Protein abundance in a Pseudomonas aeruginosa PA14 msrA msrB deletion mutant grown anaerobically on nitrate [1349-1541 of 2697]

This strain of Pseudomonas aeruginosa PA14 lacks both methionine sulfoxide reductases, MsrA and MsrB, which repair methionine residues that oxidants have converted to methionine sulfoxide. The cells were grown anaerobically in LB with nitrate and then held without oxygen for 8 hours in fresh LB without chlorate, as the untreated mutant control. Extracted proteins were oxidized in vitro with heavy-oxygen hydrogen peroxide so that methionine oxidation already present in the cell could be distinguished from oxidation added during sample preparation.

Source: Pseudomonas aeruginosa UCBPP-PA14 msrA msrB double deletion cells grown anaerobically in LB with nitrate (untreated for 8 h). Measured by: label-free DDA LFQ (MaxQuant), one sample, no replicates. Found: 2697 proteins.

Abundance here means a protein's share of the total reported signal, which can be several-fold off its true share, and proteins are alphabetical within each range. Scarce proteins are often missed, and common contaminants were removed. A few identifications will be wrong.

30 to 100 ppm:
* Acetyl-coenzyme A synthetase (acsB)
* Putative small-conductance mechanosensitive channel protein (aefA)
* Succinylglutamate desuccinylase/Aspartoacylase catalytic domain-containing protein (aotO)
* Amino-acid acetyltransferase (argA)
* Acetylornithine deacetylase (argE)
* 3-dehydroquinate dehydratase (aroQ1)
* Putative ATP-binding/permease fusion ABC transporter (bapA)
* Outer membrane lipoprotein Blc (blc)
* Cytochrome C biogenesis protein CcmG (ccmG)
* Cbb3-type cytochrome c oxidase subunit (ccoP)
* Cytochrome c551 peroxidase (ccpR)
* Putative TonB-dependent receptor (cirA)
* Cytidylate kinase (cmk)
* Coenzyme A biosynthesis bifunctional protein CoaBC (coaC)
* Histidine kinase (creC)
* Cold shock-like protein CspD (cspD)
* Carbon starvation protein (cstA)
* Cytochrome c5 (cycB)
* Adenosine 5'-phosphosulfate reductase (cysH)
* Succinyldiaminopimelate transaminase (dapC)
* Diaminopimelate epimerase (dapF)
* RNA helicase DbpA (dbpA)
* Di/tripeptide transport system permease protein DppB (dppB)
* Putative acyltransferase (elaA)
* Histidine kinase (envZ)
* Long-chain-fatty-acid--CoA ligase (fadD2)
* Peptidyl-prolyl cis-trans isomerase (fklB)
* Flagellar protein FliL (fliL)
* Flagellar motor switch protein FliN (fliN)
* Dihydrofolate synthase/folylpolyglutamate synthase (folC)
* GTP cyclohydrolase 1 (folE1)
* Glucose dehydrogenase (gcd)
* Putative phage tail tube protein (gpFII)
* Transcription elongation factor GreB (greB)
* Uroporphyrinogen decarboxylase (hemE)
* Putative hypoxanthine phosphoribosyltransferase (hpt)
* N-formylglutamate amidohydrolase (hutG)
* Imidazolonepropionase (hutI)
* L-threonine dehydratase (ilvA2)
* Protease LasA (lasA)
* Histidine kinase (lemA)
* Dihydrolipoyl dehydrogenase (lpd3)
* Lipopolysaccharide export system protein LptC (lptC)
* UDP-3-O-acylglucosamine N-acyltransferase (lpxD)
* Mercuric reductase (merA)
* Mercuric resistance operon regulatory protein (merR)
* Molybdopterin converting factor, small subunit (moaD)
* Molybdopterin molybdenumtransferase (moeA2)
* Probable malate:quinone oxidoreductase (mqoA)
* NAD kinase (nadK)
* Sensor protein (narX)
* DNA-binding transcriptional regulator NtrC (ntrC)
* NADH-quinone oxidoreductase subunit N (nuoN)
* Organic hydroperoxide resistance protein (ohr)
* Putative carbonic anhydrases (PA14_00780)
* Type VI secretion system membrane subunit TssM (PA14_00910)
* Adenine deaminase (PA14_01830)
* Putative transcriptional regulator, LysR family (PA14_01980)
* Putative short-chain dehydrogenase (PA14_02300)
* Putative transcriptional regulator, IclR family (PA14_02910)
* Putative CBS domain (PA14_03090)
* DUF2868 domain-containing protein (PA14_04520)
* Putative tonB domain protein (PA14_05300)
* Uncharacterized protein (PA14_05440)
* CMD domain-containing protein (PA14_07355)
* Putative binding protein component of ABC transporter (PA14_07870)
* Putative ATPase associated with various cellular activities (PA14_08430)
* dTDP-4-dehydrorhamnose reductase (PA14_11250)
* Possible hydrolase (PA14_11990)
* Uncharacterized protein (PA14_12260)
* Methionine ABC transporter substrate-binding protein (PA14_13010)
* DUF1302 domain-containing protein (PA14_13130)
* Putative binding protein component of ABC transpor (PA14_13600)
* Zinc-binding protein (PA14_13720)
* Putative peptidyl-prolyl cis-trans isomerase (PA14_13840)
* GST N-terminal domain-containing protein (PA14_14290)
* Putative peptidase (PA14_15100)
* T5orf172 domain-containing protein (PA14_15600)
* NGG1p interacting factor NIF3 (PA14_15770)
* Putative acetyltransferase (PA14_15870)
* Putative oxidase (PA14_16360)
* Putative transcriptional regulator, TetR family (PA14_16550)
* TIGR00266 family protein (PA14_16590)
* Putative lipoprotein (PA14_16610)
* DUF4197 domain-containing protein (PA14_16830)
* Putative DNA-binding response regulator, LuxR family (PA14_17670)
* Putative enoyl CoA-hydratase/isomerase family protein (PA14_19740)
* DUF2064 domain-containing protein (PA14_20690)
* Putative glycosyltransferase (PA14_20700)
* Putative acetyltransferase (PA14_21710)
* Putative phosphoglycolate phosphatase (PA14_23210)
* Putative bleomycin resistance protein (PA14_23670)
* Putative hydrolase (PA14_24610)
* Deoxyguanosinetriphosphate triphosphohydrolase-like protein (PA14_24730)
* Putative acyl-CoA thioesterase (PA14_26960)
* Putative ABC transporter, ATP-binding protein (PA14_27150)
* Putative enoyl-CoA hydratase (PA14_27360)
* Putative glutathione S-transferase (PA14_27580)
* Putative secretion system protein (PA14_30070)
* Putative transcriptional regulator, AraC family (PA14_30620)
* Putative two-component response regulator (PA14_30830)
* Histidine kinase (PA14_30840)
* Putative acyl-CoA dehydrogenase (PA14_31580)
* Putative membrane protein, TerC family (PA14_31610)
* Putative hydrolase (PA14_33420)
* Putative regulatory protein (PA14_34820)
* Putative tRNA synthase (PA14_34850)
* NAD-dependent epimerase (PA14_36450)
* Fatty acid hydroxylase domain-containing protein (PA14_37130)
* Putative sensory box protein (PA14_37690)
* Cytochrome c domain-containing protein (PA14_39440)
* Putative aminoglycoside phosphotransferase (PA14_40880)
* Transmembrane protein (PA14_40930)
* Methyltransf_11 domain-containing protein (PA14_41070)
* Putative transcriptional regulator (PA14_46570)
* Putative transcriptional regulator (PA14_47080)
* Putative oligopeptidase (PA14_47360)
* Putative dimethylarginine dimethylaminohydrolase (PA14_48840)
* Glyco_trans_2-like domain-containing protein (PA14_50300)
* Putative cysteine synthase (PA14_50660)
* Chain-length determining protein (PA14_52130)
* VirJ domain-containing protein (PA14_52370)
* Probable transcriptional regulator (PA14_53090)
* Probable oxidoreductase (PA14_53400)
* Putative GGDEF domain/EAL domain protein (PA14_56790)
* Putative membrane fusion protein (PA14_56880)
* Putative membrane protein (PA14_57030)
* Putative toluene tolerance ABC efflux transporter (PA14_57880)
* Putative ribosomal subunit interface protein (PA14_57950)
* UPF0307 protein PA14_58060 (PA14_58060)
* YhdP central domain-containing protein (PA14_58090)
* DUF1780 domain-containing protein (PA14_58840)
* Pyocin S5 (PA14_59220)
* DUF2845 domain-containing protein (PA14_59845)
* Pentapeptide repeat-containing protein (PA14_62240)
* Rho_N domain-containing protein (PA14_64490)
* HDOD domain-containing protein (PA14_65470)
* Putative sensory box protein (PA14_66320)
* Putative ATPase nvolved in chromosome partitioning (PA14_66480)
* Putative membrane-bound metallopeptidase (PA14_67790)
* 5-formyltetrahydrofolate cyclo-ligase (PA14_69040)
* Putative oxidoreductase, zinc-binding (PA14_69110)
* DUF484 family protein (PA14_69700)
* DUF1318 domain-containing protein (PA14_70050)
* DctA-YdbH domain-containing protein (PA14_70070)
* DUF4870 domain-containing protein (PA14_70400)
* Putative lipoprotein (PA14_70490)
* Lipoprotein (PA14_71450)
* YjiS-like domain-containing protein (PA14_71900)
* Putative N-acetylmuramoyl-L-alanine amidase family protein (PA14_72400)
* Putative hydrolase (PA14_72430)
* Putative acyl-CoA thioester hydrolase (PA14_72810)
* Putative penicillin amidase (pac)
* Aldehyde dehydrogenase (NAD(+)) (pcd)
* Putative aldehyde dehydrogenase (pchA)
* Transcriptional regulatory protein TyrR (phhR)
* Putative periplasmic binding protein (phuT)
* Probable pyrodoxamine 5-phosphate oxidase (phzG1)
* Type 4 fimbrial biogenesis protein pilC (pilC)
* 3-oxoacyl-[acyl-carrier-protein] synthase III (pqsD)
* Phosphate-binding protein PstS (pstS)
* ATP-dependent DNA helicase RecG (recG)
* Histidine kinase (retS)
* Riboflavin synthase alpha chain (ribC)
* Ribosome maturation factor RimM (rimM)
* Ribosome maturation factor RimP (rimP)
* Ribosomal RNA large subunit methyltransferase J (rlmJ)
* Dual-specificity RNA methyltransferase RlmN (rlmN)
* Pseudouridine synthase (rluC)
* Ribonuclease T (rnt)
* Holliday junction branch migration complex subunit RuvB (ruvB)
* Soluble lytic transglycosylase B (sltB1)
* Stringent starvation protein A (sspA)
* 5'-nucleotidase SurE (surE)
* Phosphomethylpyrimidine kinase (thiD)
* Thymidylate kinase (tmk)
* TolA protein (tolA)
* Thiopurine S-methyltransferase (tpm)
* tRNA (cytidine/uridine/adenosine-2'-O-)-methyltransferase TrmJ (trmJ)
* tRNA pseudouridine synthase A (truA)
* tRNA pseudouridine synthase B (truB)
* 2-octaprenyl-6-methoxyphenyl hydroxylase (ubiH)
* Trp repressor binding protein WrbA (wrbA)
* Putative glutamine amidotransferase (yafJ)
* Uncharacterized protein (yaiL)
* Putative mechanosensitive ion channel family protein (ybdG)
* Putative aminotransferase (ybdL)
* Replication-associated recombination protein A (ycaJ)
* Putative transporter, formate/nitrite transporter family (yfdC)
* Putative short-chain dehydrogenase (ygfF)
* Putative RNA-binding protein (yhbY)
* Putative amino-acid ABC transporter binding protei (yhdW)
* Putative NADP-dependent oxidoreductase (yncB)